glyoxalase domain protein (HVO_0914), Haloferax volcanii

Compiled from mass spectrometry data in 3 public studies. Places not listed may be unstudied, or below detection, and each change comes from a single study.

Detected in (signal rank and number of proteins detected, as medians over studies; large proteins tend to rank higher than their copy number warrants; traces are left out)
- cultured cells  #250 of 2100 (2 studies, 240 to 250)

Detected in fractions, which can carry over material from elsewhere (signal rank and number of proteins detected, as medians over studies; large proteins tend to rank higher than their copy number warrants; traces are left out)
- cultured cells, soluble fraction  #260 of 2200 (1 study)
- cultured cells, membranes  #330 of 2200 (1 study)